== TIM9 (Mitochondrial import inner membrane translocase subunit TIM9) in Arabidopsis thaliana ==

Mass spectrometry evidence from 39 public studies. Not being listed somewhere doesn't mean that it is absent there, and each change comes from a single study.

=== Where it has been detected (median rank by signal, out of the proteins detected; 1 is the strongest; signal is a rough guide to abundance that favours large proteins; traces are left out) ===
leaf trichomes  no. 95 of 940 (1 study)
cell suspension culture  no. 600 of 4800 (1 study)
cultured cells  no. 570 of 3500 (3 studies, 540 to 660)
mature pollen  no. 930 of 3700 (1 study)
leaf epidermis (Arabidopsis thaliana with Fusarium graminearum)  no. 1200 of 3600 (1 study)
leaf epidermis  no. 1300 of 3700 (1 study)
root  no. 1800 of 6600 (5 studies, 930 to 2500)
seedling  no. 1600 of 4600 (12 studies, middle half 1100 to 2100)
leaf  no. 1500 of 3100 (6 studies, 700 to 2300)
shoot  no. 2300 of 5300 (2 studies, 1800 to 2700)
whole plant  no. 2300 of 4800 (4 studies, 1400 to 4400)
dry seed  no. 1900 of 2800 (1 study)
seed  no. 4000 of 7800 (1 study)

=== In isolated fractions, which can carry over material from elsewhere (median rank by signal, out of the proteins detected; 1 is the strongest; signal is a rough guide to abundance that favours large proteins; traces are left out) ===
cell suspension culture, soluble fraction  no. 360 of 6000 (1 study)

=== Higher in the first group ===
rosette leaves of hydroponically grown Arabidopsis thaliana Col-0 plants; simultaneous copper and iron deficiency vs control: 1.5x (n=4)
rof1 rof2 double mutant Arabidopsis thaliana seedlings vs wild-type Arabidopsis thaliana seedlings; rof1 rof2 double mutant vs wild type, both at 22 °C: 1.7x (n=3)
6-day-old Arabidopsis thaliana Col-0 seedlings; lincomycin vs untreated, in Col-0: 3x (n=3)
6-day-old Arabidopsis thaliana gun1-102 mutant seedlings; lincomycin vs untreated, in gun1-102 mutant: 2.1x (n=3)

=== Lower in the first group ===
chloroplasts isolated from Arabidopsis thaliana Col-0 plants; low light vs medium light growth: 3.4x (n=4)
whole seedlings of Arabidopsis thaliana Col-0 grown 3 days in the dark; 48 h white light vs 0 h (etiolated): 1.5x (n=3)
whole seedlings of Arabidopsis thaliana Col-0 grown 3 days in the dark; 72 h white light vs 0 h (etiolated): 2.3x (n=3)
whole seedlings of Arabidopsis thaliana Col-0 grown 3 days in the dark; 96 h white light vs 0 h (etiolated): 2.4x (n=3)
12-day-old Arabidopsis thaliana seedlings; snap33-1 mutant vs wild type: 2x (n=3)
Arabidopsis thaliana Col-0 plants; carbon starvation vs control with carbon: 1.6x (n=4)

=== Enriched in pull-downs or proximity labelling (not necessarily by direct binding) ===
streptavidin pull-downs of mitochondria from Arabidopsis thaliana root cell cultures; MTF BirA mitochondrial pull-down vs wild-type control pull-down: 2.1x (n=3)
mRACE affinity purifications from Arabidopsis thaliana root cultures; mRACE pull-down of MTF-labelled mitochondria vs wild-type negative control, root cultures: 2.4x (n=3)